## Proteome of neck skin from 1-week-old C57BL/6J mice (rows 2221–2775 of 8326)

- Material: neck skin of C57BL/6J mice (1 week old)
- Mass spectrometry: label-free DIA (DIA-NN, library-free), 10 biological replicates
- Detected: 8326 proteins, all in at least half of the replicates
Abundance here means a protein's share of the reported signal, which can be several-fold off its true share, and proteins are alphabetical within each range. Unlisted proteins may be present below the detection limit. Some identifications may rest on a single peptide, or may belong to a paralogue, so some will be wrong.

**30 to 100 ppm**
- AP2-associated protein kinase 1 (Aak1)
- Lysophosphatidylserine lipase ABHD12 (Abhd12)
- Isobutyryl-CoA dehydrogenase, mitochondrial (Acad8)
- Short/branched chain specific acyl-CoA dehydrogenase, mitochondrial (Acadsb)
- Acyl-coenzyme A thioesterase 8 (Acot8)
- Peroxisomal acyl-coenzyme A oxidase 1 (Acox1)
- Lysophosphatidic acid phosphatase type 6 (Acp6)
- Acetyl-coenzyme A synthetase, cytoplasmic (Acss2)
- Actin-related protein 10 (Actr10)
- Aminoacylase-1 (Acy1)
- Acylphosphatase-1 (Acyp1)
- Disintegrin and metalloproteinase domain-containing protein 10 (Adam10)
- Acireductone dioxygenase (Adi1)
- 2-aminoethanethiol dioxygenase (Ado)
- ADP-dependent glucokinase (Adpgk)
- ADP-ribosylhydrolase ARH3 (Adprs)
- Acylglycerol kinase, mitochondrial (Agk)
- Glycogen debranching enzyme (Agl)
- Protein argonaute-2 (Ago2)
- Aminoacyl tRNA synthase complex-interacting multifunctional protein 2 (Aimp2)
- AH receptor-interacting protein (Aip)
- Adenylate kinase 4, mitochondrial (Ak4)
- Aldo-keto reductase family 1, member B10 (aldose reductase) (Akr1b10)
- Estradiol 17 beta-dehydrogenase 5 (Akr1c6)
- Aldehyde dehydrogenase family 16 member A1 (Aldh16a1)
- Fructose-bisphosphate aldolase (Aldoart1)
- Anaphase-promoting complex subunit 2 (Anapc2)
- Angiopoietin-related protein 2 (Angptl2)
- Ankyrin repeat domain 12 (Ankrd12)
- Ankyrin repeat domain-containing protein 17 (Ankrd17)
- AP-1 complex subunit mu-2 (Ap1m2)
- AP-3 complex subunit delta-1 (Ap3d1)
- Acylamino-acid-releasing enzyme (Apeh)
- Apolipoprotein C-I (Apoc1)
- MICOS complex subunit Mic26 (Apoo)
- RNA helicase aquarius (Aqr)
- Arginine and glutamate-rich protein 1 (Arglu1)
- Rho GTPase-activating protein 17 (Arhgap17)
- E3 ubiquitin-protein ligase ARIH1 (Arih1)
- ADP-ribosylation factor-like protein 6-interacting protein 1 (Arl6ip1)
- ADP-ribosylation factor-like protein 8A (Arl8a)
- Outer mitochondrial transmembrane helix translocase (Atad1)
- ATPase family, AAA domain-containing 2B (Atad2b)
- Endoplasmic reticulum transmembrane helix translocase (Atp13a1)
- Protein ATP1B4 (Atp1b4)
- V-type proton ATPase 116 kDa subunit a 1 (Atp6v0a1)
- Probable phospholipid-transporting ATPase IIA (Atp9a)
- Methylglutaconyl-CoA hydratase, mitochondrial (Auh)
- Beta-secretase 2 (Bace2)
- BAG family molecular chaperone regulator 1 (Bag1)
- BAG family molecular chaperone regulator 3 (Bag3)
- BAR/IMD domain-containing adapter protein 2 (Baiap2)
- Gamma-butyrobetaine dioxygenase (Bbox1)
- cDNA sequence BC034090 (BC034090)
- Pre-mRNA-splicing factor SPF27 (Bcas2)
- Bcl-2-like protein 13 (Bcl2l13)
- Protein bicaudal D homolog 2 (Bicd2)
- Vesicle transport protein SEC20 (Bnip1)
- BolA-like protein 1 (Bola1)
- Bisphosphoglycerate mutase (Bpgm)
- Serine hydrolase BPHL (Bphl)
- 3'(2'),5'-bisphosphate nucleotidase 1 (Bpnt1)
- Protein bassoon (Bsn)
- Nuclear nucleic acid-binding protein C1D (C1d)
- Cation channel sperm-associated targeting subunit tau (C2cd6)
- Calmodulin-like protein 3 (Calml3)
- Calcium/calmodulin-dependent protein kinase type II subunit gamma (Camk2g)
- Calpain-12 (Capn12)
- F-actin-uncapping protein LRRC16A (Carmil1)
- Coiled-coil domain-containing protein 124 (Ccdc124)
- Coiled-coil domain-containing protein 43 (Ccdc43)
- PAT complex subunit CCDC47 (Ccdc47)
- Copper chaperone for superoxide dismutase (Ccs)
- T-complex protein 1 subunit zeta-2 (Cct6b)
- CD151 antigen (Cd151)
- CD2 antigen cytoplasmic tail-binding protein 2 (Cd2bp2)
- CD81 antigen (Cd81)
- Complement component C1q receptor (Cd93)
- Cell division cycle protein 16 homolog (Cdc16)
- Cell division cycle protein 23 homolog (Cdc23)
- Serine/threonine-protein kinase MRCK beta (Cdc42bpb)
- Cadherin-13 (Cdh13)
- Cadherin-3 (Cdh3)
- Cyclin-dependent kinase 1 (Cdk1)
- Cyclin-dependent kinase 11B (Cdk11b)
- CUGBP Elav-like family member 2 (Celf2)
- Acylcarnitine hydrolase (Ces2c)
- Complement factor D (Cfd)
- Craniofacial development protein 1 (Cfdp1)
- Calcium homeostasis endoplasmic reticulum protein (Cherp)
- Chitotriosidase-1 (Chit1)
- Cytoskeleton-associated protein 5 (Ckap5)
- CLIP-associating protein 1 (Clasp1)
- Tetranectin (Clec3b)
- CAP-Gly domain-containing linker protein 1 (Clip1)
- Methylosome subunit pICln (Clns1a)
- ATP-dependent Clp protease proteolytic subunit, mitochondrial (Clpp)
- Clustered mitochondria protein homolog (Cluh)
- Protein cornichon homolog 4 (Cnih4)
- CCR4-NOT transcription complex subunit 1 (Cnot1)
- Bifunctional coenzyme A synthase (Coasy)
- Collagen alpha-6(VI) chain (Col6a6)
- Collagen alpha-1(VII) chain (Col7a1)
- COMM domain-containing protein 2 (Commd2)
- COP9 signalosome complex subunit 7a (Cops7a)
- COP9 signalosome complex subunit 8 (Cops8)
- Coatomer subunit zeta-2 (Copz2)
- Coronin-7 (Coro7)
- Oxygen-dependent coproporphyrinogen-III oxidase, mitochondrial (Cpox)
- Serine/threonine-protein phosphatase CPPED1 (Cpped1)
- Cleavage and polyadenylation specificity factor subunit 3 (Cpsf3)
- Cleavage and polyadenylation specificity factor subunit 7 (Cpsf7)
- Complement component receptor 1-like protein (Cr1l)
- Cellular retinoic acid-binding protein 1 (Crabp1)
- Cellular retinoic acid-binding protein 2 (Crabp2)
- Cyclic AMP-responsive element-binding protein 1 (Creb1)
- Protein disulfide isomerase Creld2 (Creld2)
- Cysteine-rich secretory protein 1 (Crisp1)
- Tyrosine-protein kinase CSK (Csk)
- Casein kinase I isoform delta (Csnk1d)
- Casein kinase II subunit alpha' (Csnk2a2)
- Cystatin-C (Cst3)
- Cleavage stimulation factor subunit 1 (Cstf1)
- C-terminal-binding protein 2 (Ctbp2)
- Pro-cathepsin H (Ctsh)
- Cullin-1 (Cul1)
- Cullin-2 (Cul2)
- Cullin-3 (Cul3)
- Cullin-4A (Cul4a)
- Cytoglobin (Cygb)
- Cholesterol 24-hydroxylase (Cyp46a1)
- Cytochrome P450 4B1 (Cyp4b1)
- CYFIP-related Rac1 interactor A (Cyria)
- Disabled homolog 2 (Dab2)
- L-dopachrome tautomerase (Dct)
- Dynactin subunit 6 (Dctn6)
- DCN1-like protein 1 (Dcun1d1)
- ATP-dependent RNA helicase DDX42 (Ddx42)
- Probable ATP-dependent RNA helicase DDX56 (Ddx56)
- Deoxyribose-phosphate aldolase (Dera)
- 7-dehydrocholesterol reductase (Dhcr7)
- Dehydrogenase/reductase SDR family member 7B (Dhrs7b)
- Exosome complex exonuclease RRP44 (Dis3)
- Homeobox protein DLX-3 (Dlx3)
- Dystrophin (Dmd)
- DnaJ homolog subfamily B member 4 (Dnajb4)
- DnaJ homolog subfamily C member 10 (Dnajc10)
- DnaJ heat shock protein family (Hsp40) member C13 (Dnajc13)
- DnaJ homolog subfamily C member 3 (Dnajc3)
- Deoxyribonuclease-1-like 2 (Dnase1l2)
- Dedicator of cytokinesis protein 1 (Dock1)
- Dedicator of cytokinesis protein 7 (Dock7)
- Protein Dr1 (Dr1)
- Dr1-associated corepressor (Drap1)
- Desmoglein-3 (Dsg3)
- Dual specificity protein phosphatase 14 (Dusp14)
- Cytoplasmic dynein 2 intermediate chain 1 (Dync2i1)
- 3-beta-hydroxysteroid-Delta(8),Delta(7)-isomerase (Ebp)
- Extracellular matrix protein 1 (Ecm1)
- Early endosome antigen 1 (Eea1)
- EGF-containing fibulin-like extracellular matrix protein 1 (Efemp1)
- Eukaryotic translation initiation factor 1A (Eif1a)
- Eukaryotic translation initiation factor 2B, subunit 3 (Eif2b3)
- Translation initiation factor eIF2B subunit delta (Eif2b4)
- Very long chain fatty acid elongase 7 (Elovl7)
- Elongator complex protein 1 (Elp1)
- Elongator complex protein 2 (Elp2)
- ER membrane protein complex subunit 2 (Emc2)
- Endoplasmic reticulum membrane protein complex subunit 7 (Emc7)
- ER membrane protein complex subunit 8 (Emc8)
- EMILIN-1 (Emilin1)
- Enolase-phosphatase E1 (Enoph1)
- Ectonucleoside triphosphate diphosphohydrolase 1 (Entpd1)
- Band 4.1-like protein 3 (Epb41l3)
- Epidermal growth factor receptor substrate 15 (Eps15)
- Endoplasmic reticulum-Golgi intermediate compartment protein 1 (Ergic1)
- Exosome complex component RRP43 (Exosc8)
- Prothrombin (F2)
- FAS-associated factor 1 (Faf1)
- Protein FAM136A (Fam136a)
- Protein FAM83B (Fam83b)
- Protein FAM83H (Fam83h)
- FAT atypical cadherin 1 (Fat1)
- Four and a half LIM domains protein 2 (Fhl2)
- Peptidyl-prolyl cis-trans isomerase FKBP11 (Fkbp11)
- FK506-binding protein 15 (Fkbp15)
- Protein flightless-1 homolog (Flii)
- Flotillin-1 (Flot1)
- Alpha-ketoglutarate-dependent dioxygenase FTO (Fto)
- Tissue alpha-L-fucosidase (Fuca1)
- FUN14 domain-containing protein 2 (Fundc2)
- Frizzled-7 (Fzd7)
- Ras GTPase-activating protein-binding protein 2 (G3bp2)
- UDP-glucose 4-epimerase (Gale)
- N-acetylgalactosamine kinase (Galk2)
- GTPase-activating protein and VPS9 domain-containing protein 1 (Gapvd1)
- Transcriptional repressor p66-beta (Gatad2b)
- Vitamin D-binding protein (Gc)
- Glutaryl-CoA dehydrogenase, mitochondrial (Gcdh)
- Glycine cleavage system H protein, mitochondrial (Gcsh)
- Lysophospholipase D GDPD3 (Gdpd3)
- ADP-ribosylation factor-binding protein GGA1 (Gga1)
- Glutathione hydrolase 6 (Ggt6)
- Gap junction alpha-3 protein (Gja3)
- Beta-galactosidase (Glb1)
- Glutaminase kidney isoform, mitochondrial (Gls)
- Mannose-1-phosphate guanylyltransferase regulatory subunit alpha (Gmppa)
- GMP reductase 1 (Gmpr)
- Glucosamine-6-phosphate deaminase 1 (Gnpda1)
- N-acetylglucosamine-6-sulfatase (Gns)
- Golgin subfamily A member 2 (Golga2)
- Vesicle transport protein GOT1B (Golt1b)
- Glycerol-3-phosphate dehydrogenase 1-like protein (Gpd1l)
- Gephyrin (Gphn)
- Glutathione peroxidase 3 (Gpx3)
- Probable glutathione peroxidase 8 (Gpx8)
- Progranulin (Grn)
- General transcription factor IIF subunit 2 (Gtf2f2)
- GTP-binding protein 4 (Gtpbp4)
- Glycogenin-1 (Gyg1)
- H-2 class I histocompatibility antigen, TLA(B) alpha chain (H2-T3)
- GDH/6PGL endoplasmic bifunctional protein (H6pd)
- Very-long-chain (3R)-3-hydroxyacyl-CoA dehydratase 2 (Hacd2)
- Histone acetyltransferase type B catalytic subunit (Hat1)
- Hepatoma-derived growth factor-related protein 2 (Hdgfl2)
- E3 ubiquitin-protein ligase HECTD1 (Hectd1)
- 3-hydroxyisobutyryl-CoA hydrolase, mitochondrial (Hibch)
- Huntingtin-interacting protein 1 (Hip1)
- Hexokinase-2 (Hk2)
- Heme oxygenase 1 (Hmox1)
- Heme oxygenase 2 (Hmox2)
- Heterogeneous nuclear ribonucleoprotein L-like (Hnrnpll)
- Protein Hook homolog 3 (Hook3)
- Homeobox protein Hox-D9 (Hoxd9)
- Haptoglobin (Hp)
- Hippocalcin-like protein 1 (Hpcal1)
- Heat shock 70 kDa protein 14 (Hspa14)
- 17S U2 SnRNP complex component HTATSF1 (Htatsf1)
- Huntingtin (Htt)
- Isoamyl acetate-hydrolyzing esterase 1 homolog (Iah1)
- Intraflagellar transport protein 56 (Ift56)
- Immunoglobulin-binding protein 1 (Igbp1)
- Immunoglobulin kappa variable 1-99 (Igkv1-110)
- Immunoglobulin kappa variable 6-15 (Igkv6-15)
- Interleukin-1 receptor antagonist protein (Il1rn)
- Inositol monophosphatase 2 (Impa2)
- Inosine-5'-monophosphate dehydrogenase 1 (Impdh1)
- Integrator complex subunit 3 (Ints3)
- Interferon regulatory factor 2-binding protein 2 (Irf2bp2)
- Interferon regulatory factor 6 (Irf6)
- Immunoglobulin superfamily containing leucine-rich repeat protein (Islr)
- Integrin alpha-3 (Itga3)
- Integrin alpha-V (Itgav)
- Inter-alpha-trypsin inhibitor heavy chain H5 (Itih5)
- Inosine triphosphate pyrophosphatase (Itpa)
- Jupiter microtubule associated homolog 2 (Jpt2)
- BTB/POZ domain-containing protein KCTD11 (Kctd11)
- Kinesin family member 13B (Kif13b)
- Kinesin-like protein KIF19 (Kif19)
- Kinesin-like protein KIF2A (Kif2a)
- Kinesin light chain 3 (Klc3)
- Kallikrein c (Klk5)
- Keratin, type I cytoskeletal 16 (Krt16)
- Keratin-like protein KRT222 (Krt222)
- Keratin, type I cuticular Ha2 (Krt32)
- Keratin, type II cytoskeletal 2 oral (Krt76)
- Keratin-associated protein 19-5 (Krtap19-5)
- Keratin-associated protein 7-1 (Krtap7-1)
- Kynurenine--oxoglutarate transaminase 3 (Kyat3)
- Ragulator complex protein LAMTOR1 (Lamtor1)
- Ragulator complex protein LAMTOR3 (Lamtor3)
- Ragulator complex protein LAMTOR4 (Lamtor4)
- Ragulator complex protein LAMTOR5 (Lamtor5)
- Glutathione S-transferase LANCL1 (Lancl1)
- La-related protein 7 (Larp7)
- Lipid droplet-associated hydrolase (Ldah)
- Mitochondrial proton/calcium exchanger protein (Letm1)
- Galectin-related protein (Lgalsl)
- LIM and cysteine-rich domains protein 1 (Lmcd1)
- Volume-regulated anion channel subunit LRRC8B (Lrrc8b)
- Lanosterol synthase (Lss)
- Putative RNA-binding protein Luc7-like 1 (Luc7l)
- Tyrosine-protein kinase Lyn (Lyn)
- Protein LZIC (Lzic)
- Protein MAL2 (Mal2)
- Alpha-mannosidase 2 (Man2a1)
- Alpha-mannosidase 2C1 (Man2c1)
- Dual specificity mitogen-activated protein kinase kinase 2 (Map2k2)
- Dual specificity mitogen-activated protein kinase kinase 3 (Map2k3)
- Mitogen-activated protein kinase kinase kinase kinase 4 (Map4k4)
- Ensconsin (Map7)
- Microtubule-associated protein RP/EB family member 3 (Mapre3)
- Methylcrotonoyl-CoA carboxylase subunit alpha, mitochondrial (Mccc1)
- Mapk-regulated corepressor-interacting protein 1 (Mcrip1)
- Enoyl-[acyl-carrier-protein] reductase, mitochondrial (Mecr)
- Mesoderm-specific transcript protein (Mest)
- Meteorin-like protein (Metrnl)
- Major facilitator superfamily domain-containing protein 10 (Mfsd10)
- Glutathione S-transferase 3, mitochondrial (Mgst3)
- [F-actin]-monooxygenase MICAL1 (Mical1)
- Migration and invasion enhancer 1 (Mien1)
- Motile sperm domain-containing protein 2 (Mospd2)
- Myosin phosphatase Rho-interacting protein (Mprip)
- Large ribosomal subunit protein mL62 (Mrpl58)
- Small ribosomal subunit protein bS16m (Mrps16)
- Small ribosomal subunit protein mS34 (Mrps34)
- Methionine-R-sulfoxide reductase B3, mitochondrial (Msrb3)
- ATP synthase F(0) complex subunit 8 (Mtatp8)
- Mitochondrial carrier homolog 1 (Mtch1)
- Exosome RNA helicase MTR4 (Mtrex)
- Metaxin-1 (Mtx1)
- Mevalonate kinase (Mvk)
- Myelin expression factor 2 (Myef2)
- Unconventional myosin-XVIIIa (Myo18a)
- Myosin-IIIb (Myo3b)
- N-alpha-acetyltransferase 25, NatB auxiliary subunit (Naa25)
- N-alpha-acetyltransferase 50 (Naa50)
- NEDD8-activating enzyme E1 regulatory subunit (Nae1)
- N-acetyl-D-glucosamine kinase (Nagk)
- Asparaginyl-tRNA synthetase (Nars2)
- RNA cytidine acetyltransferase (Nat10)
- Nuclear cap-binding protein subunit 2 (Ncbp2)
- SH2/SH3 adapter protein Nck1 (Nck1)
- Protein NDRG1 (Ndrg1)
- NADH dehydrogenase [ubiquinone] 1 alpha subcomplex subunit 4-like 2 (Ndufa4l2)
- Serine/threonine-protein kinase Nek7 (Nek7)
- Protein NipSnap homolog 1 (Nipsnap1)
- Deaminated glutathione amidase (Nit1)
- Neurolysin, mitochondrial (Nln)
- Nucleolar protein 16 (Nop16)
- Probable aminopeptidase NPEPL1 (Npepl1)
- Nucleoplasmin-3 (Npm3)
- Cytosolic 5'-nucleotidase 3A (Nt5c3a)
- NudC domain-containing protein 1 (Nudcd1)
- NudC domain-containing protein 2 (Nudcd2)
- Bis(5'-nucleosyl)-tetraphosphatase [asymmetrical] (Nudt2)
- Protein numb homolog (Numb)
- Nuclear pore membrane glycoprotein 210 (Nup210)
- Nuclear pore complex protein Nup214 (Nup214)
- Nuclear RNA export factor 1 (Nxf1)
- Nucleoredoxin (Nxn)
- Obscurin (Obscn)
- Protein O-GlcNAcase (Oga)
- UDP-N-acetylglucosamine--peptide N-acetylglucosaminyltransferase 110 kDa subunit (Ogt)
- Olfactory receptor (Or10a4)
- Oxysterol-binding protein 1 (Osbp)
- Oxysterol-binding protein-related protein 9 (Osbpl9)
- tRNA N6-adenosine threonylcarbamoyltransferase (Osgep)
- PALM2-AKAP2 fusion protein (Pakap)
- Peroxisomal N(1)-acetyl-spermine/spermidine oxidase (Paox)
- Poly [ADP-ribose] polymerase 1 (Parp1)
- Protein polybromo-1 (Pbrm1)
- Propionyl-CoA carboxylase beta chain, mitochondrial (Pccb)
- Phosphoenolpyruvate carboxykinase, cytosolic [GTP] (Pck1)
- Phosphoenolpyruvate carboxykinase [GTP], mitochondrial (Pck2)
- Phosducin-like protein 3 (Pdcl3)
- 2',5'-phosphodiesterase 12 (Pde12)
- Pyruvate dehydrogenase protein X component, mitochondrial (Pdhx)
- Protein disulfide-isomerase A5 (Pdia5)
- PDZ and LIM domain protein 4 (Pdlim4)
- Sister chromatid cohesion protein PDS5 homolog A (Pds5a)
- Astrocytic phosphoprotein PEA-15 (Pea15)
- Peflin (Pef1)
- Proline-, glutamic acid- and leucine-rich protein 1 (Pelp1)
- Pescadillo homolog (Pes1)
- Peroxisomal biogenesis factor 19 (Pex19)
- Paired mesoderm homeobox protein 2B (Phox2b)
- Phytanoyl-CoA hydroxylase-interacting protein-like (Phyhipl)
- Peptidyl-prolyl cis-trans isomerase NIMA-interacting 4 (Pin4)
- Group IIE secretory phospholipase A2 (Pla2g2e)
- Phospholipase A and acyltransferase 3 (Plaat3)
- Putative phospholipase B-like 2 (Plbd2)
- 1-phosphatidylinositol 4,5-bisphosphate phosphodiesterase epsilon-1 (Plce1)
- Plasminogen (Plg)
- Plasminogen receptor (KT) (Plgrkt)
- Perilipin-2 (Plin2)
- Multifunctional procollagen lysine hydroxylase and glycosyltransferase LH3 (Plod3)
- Phospholipid phosphatase 3 (Plpp3)
- Melanocyte protein PMEL (Pmel)
- Mitochondrial-processing peptidase subunit alpha (Pmpca)
- Phosphomevalonate kinase (Pmvk)
- GDP-fucose protein O-fucosyltransferase 2 (Pofut2)
- DNA polymerase beta (Polb)
- DNA-directed RNA polymerase II subunit RPB1 (Polr2a)
- DNA-directed RNA polymerases I, II, and III subunit RPABC1 (Polr2e)
- Peptidyl-prolyl cis-trans isomerase F, mitochondrial (Ppif)
- Protein phosphatase 1B (Ppm1b)
- Protein phosphatase 1 regulatory subunit 12A (Ppp1r12a)
- Serine/threonine-protein phosphatase 2A 56 kDa regulatory subunit gamma isoform (Ppp2r5c)
- Calcineurin subunit B type 1 (Ppp3r1)
- Serine/threonine-protein phosphatase 4 catalytic subunit (Ppp4c)
- Serine/threonine-protein phosphatase 6 catalytic subunit (Ppp6c)
- Serine/threonine-protein phosphatase 6 regulatory subunit 3 (Ppp6r3)
- Lysosomal thioesterase PPT2 (Ppt2)
- PRA1 family protein 2 (Praf2)
- Protein regulator of cytokinesis 1 (Prc1)
- Lysosomal Pro-X carboxypeptidase (Prcp)
- Guanine nucleotide-exchange factor SEC12 (Preb)
- cAMP-dependent protein kinase catalytic subunit alpha (Prkaca)
- U4/U6 small nuclear ribonucleoprotein Prp3 (Prpf3)
- Pre-mRNA-splicing factor 38B (Prpf38b)
- Periaxin (Prx)
- Proteasome inhibitor PI31 subunit (Psmf1)
- Proteasome assembly chaperone 1 (Psmg1)
- Prostaglandin F2 receptor negative regulator (Ptgfrn)
- Focal adhesion kinase 1 (Ptk2)
- Protein tyrosine phosphatase type IVA 1 (Ptp4a1)
- Tyrosine-protein phosphatase non-receptor type 1 (Ptpn1)
- Receptor-type tyrosine-protein phosphatase F (Ptprf)
- Receptor-type tyrosine-protein phosphatase S (Ptprs)
- 6-pyruvoyl tetrahydrobiopterin synthase (Pts)
- Pumilio homolog 1 (Pum1)
- Paxillin (Pxn)
- Glycogen phosphorylase, liver form (Pygl)
- Ras-related protein Rab-22A (Rab22a)
- Ras-related protein Rab-34 (Rab34)
- Prenylated Rab acceptor protein 1 (Rabac1)
- Geranylgeranyl transferase type-2 subunit alpha (Rabggta)
- E3 SUMO-protein ligase RanBP2 (Ranbp2)
- Rap1 GTPase-GDP dissociation stimulator 1 (Rap1gds1)
- Splicing factor 45 (Rbm17)
- Retinol-binding protein 4 (Rbp4)
- Receptor expression-enhancing protein 6 (Reep6)
- mRNA cap guanine-N(7) methyltransferase (Rnmt)
- Rho-associated protein kinase 2 (Rock2)
- Replication protein A 32 kDa subunit (Rpa2)
- Replication protein A 14 kDa subunit (Rpa3)
- Ribosomal protein S6 kinase beta-1 (Rps6kb1)
- Ras-related GTP-binding protein A (Rraga)
- Ribosomal L1 domain-containing protein 1 (Rsl1d1)
- RUN and FYVE domain-containing protein 1 (Rufy1)
- NAD(+) hydrolase SARM1 (Sarm1)
- SR-related and CTD-associated factor 8 (Scaf8)
- Acyl-CoA desaturase 1 (Scd1)
- Protein scribble homolog (Scrib)
- Short-chain dehydrogenase/reductase family 16C member 6 (Sdr16c6)
- SEC14-like protein 2 (Sec14l2)
- Sec24-related gene family, member B (S. cerevisiae) (Sec24b)
- Selenoprotein H (Selenoh)
- Selenoprotein M (Selenom)
- Small EDRK-rich factor 2 (Serf2)
- Serine protease inhibitor A3N (Serpina3n)
- Plasminogen activator inhibitor 2, macrophage (Serpinb2)
- NK13 (Serpinb6b)
- Serpin B8 (Serpinb8)
- Actin-histidine N-methyltransferase (Setd3)
- Sideroflexin-1 (Sfxn1)
- Sphingosine-1-phosphate phosphatase 1 (Sgpp1)
- SH3 and multiple ankyrin repeat domains protein 1 (Shank1)
- Protein SHQ1 homolog (Shq1)
- Sigma non-opioid intracellular receptor 1 (Sigmar1)
- Sickle tail protein (Skt)
- Neutral amino acid transporter B(0) (Slc1a5)
- Solute carrier family 22 member 6 (Slc22a6)
- Electrogenic aspartate/glutamate antiporter SLC25A13, mitochondrial (Slc25a13)
- Long-chain fatty acid transport protein 1 (Slc27a1)
- Zinc transporter ZIP10 (Slc39a10)
- Choline transporter-like protein 1 (Slc44a1)
- Electrogenic sodium bicarbonate cotransporter 1 (Slc4a4)
- Stromal membrane-associated protein 1 (Smap1)
- SWI/SNF-related matrix-associated actin-dependent regulator of chromatin subfamily B member 1 (Smarcb1)
- SWI/SNF-related matrix-associated actin-dependent regulator of chromatin subfamily D member 1 (Smarcd1)
- SWI/SNF-related matrix-associated actin-dependent regulator of chromatin subfamily D member 2 (Smarcd2)
- Structural maintenance of chromosomes protein 4 (Smc4)
- Smoothelin (Smtn)
- Synaptosomal-associated protein 23 (Snap23)
- Synaptosomal-associated protein 29 (Snap29)
- Sorting nexin-9 (Snx9)
- Sortilin (Sort1)
- Transcription factor Sp6 (Sp6)
- C-Jun-amino-terminal kinase-interacting protein 4 (Spag9)
- Kunitz-type protease inhibitor 1 (Spint1)
- Small proline-rich protein 4 (Sprr4)
- Proto-oncogene tyrosine-protein kinase Src (Src)
- Signal recognition particle 14 kDa protein (Srp14)
- Signal recognition particle receptor subunit alpha (Srpra)
- Signal recognition particle receptor subunit beta (Srprb)
- Serine/arginine-rich splicing factor 4 (Srsf4)
- Translocon-associated protein subunit gamma (Ssr3)
- Suppressor of tumorigenicity 14 protein homolog (St14)
- Cohesin subunit SA-2 (Stag2)
- Signal transducer and activator of transcription 1 (Stat1)
- Signal transducer and activator of transcription 3 (Stat3)
- Signal transducer and activator of transcription 5B (Stat5b)
- Starch-binding domain-containing protein 1 (Stbd1)
- Metalloreductase STEAP3 (Steap3)
- Serine/threonine-protein kinase 4 (Stk4)
- Striatin-3 (Strn3)
- E3 ubiquitin-protein ligase CHIP (Stub1)
- Syntaxin-4 (Stx4)
- Syntaxin-binding protein 3 (Stxbp3)
- Succinate--CoA ligase [GDP-forming] subunit beta, mitochondrial (Suclg2)
- Sulfotransferase 1 family member D1 (Sult1d1)
- Transcription elongation factor SPT4-A (Supt4h1a/Supt4h1b)
- Transcription elongation factor SPT5 (Supt5h)
- Synaptogyrin-2 (Syngr2)
- Synaptotagmin-like protein 1 (Sytl1)
- E3 ubiquitin-protein ligase synoviolin (Syvn1)
- Transducin beta-like protein 2 (Tbl2)
- Treacle protein (Tcof1)
- Transcription factor A, mitochondrial (Tfam)
- Transcription factor AP-2-alpha (Tfap2a)
- THO complex subunit 1 (Thoc1)
- THO complex subunit 2 (Thoc2)
- THO complex subunit 3 (Thoc3)
- tRNA (guanine(6)-N(2))-methyltransferase THUMP3 (Thumpd3)
- Mitochondrial import inner membrane translocase subunit Tim10 (Timm10)
- Mitochondrial import inner membrane translocase subunit TIM44 (Timm44)
- Mitochondrial import inner membrane translocase subunit Tim8 B (Timm8b)
- Mitochondrial import inner membrane translocase subunit Tim9 (Timm9)
- Transmembrane emp24 domain-containing protein 4 (Tmed4)
- Cell cycle control protein 50A (Tmem30a)
- Transportin-3 (Tnpo3)
- Tensin-1 (Tns1)
- Toll-interacting protein (Tollip)
- TOM1-like protein 2 (Tom1l2)
- Mitochondrial import receptor subunit TOM34 (Tomm34)
- DNA topoisomerase 2-alpha (Top2a)
- Torsin-1A-interacting protein 1 (Tor1aip1)
- Tumor protein 63 (Tp63)
- Trafficking protein particle complex subunit 4 (Trappc4)
- Trafficking protein particle complex subunit 5 (Trappc5)
- CCA tRNA nucleotidyltransferase 1, mitochondrial (Trnt1)
- TSC22 domain family protein 1 (Tsc22d1)
- Thioredoxin domain-containing protein 9 (Txndc9)
- 5,6-dihydroxyindole-2-carboxylic acid oxidase (Tyrp1)
- NEDD8-activating enzyme E1 catalytic subunit (Uba3)
- Ubiquitin-conjugating enzyme E2 E3 (Ube2e3)
- Ubiquitin-conjugating enzyme E2 H (Ube2h)
- Ubiquitin-conjugating enzyme E2 R2 (Ube2r2)
- UDP-glucuronosyltransferase (Ugt2b1)
- Uroporphyrinogen decarboxylase (Urod)
- Gene model 608, (NCBI) (Usf3)
- Ubiquitin carboxyl-terminal hydrolase 10 (Usp10)
- Ubiquitin carboxyl-terminal hydrolase 15 (Usp15)
- Ubiquitin carboxyl-terminal hydrolase 39 (Usp39)
- Vitamin K epoxide reductase complex subunit 1-like protein 1 (Vkorc1l1)
- Vacuolar protein-sorting-associated protein 36 (Vps36)
- Serine/threonine-protein kinase VRK1 (Vrk1)
- WW domain-binding protein 11 (Wbp11)
- WW domain-binding protein 2 (Wbp2)
- WD repeat-containing protein 18 (Wdr18)
- WD repeat-containing protein 43 (Wdr43)
- WD repeat-containing protein 5 (Wdr5)
- WD repeat-containing protein 82 (Wdr82)
- Exportin-5 (Xpo5)
- Exportin-7 (Xpo7)
- DNA repair protein XRCC1 (Xrcc1)
- X-ray repair cross-complementing protein 5 (Xrcc5)
- YTH domain-containing family protein 3 (Ythdf3)
- Zinc finger CCCH domain-containing protein 15 (Zc3h15)
- Zinc finger CCHC domain-containing protein 8 (Zcchc8)
- AN1-type zinc finger protein 6 (Zfand6)
- Protein ZNRD2 (Znrd2)
- Zinc finger Ran-binding domain-containing protein 2 (Zranb2)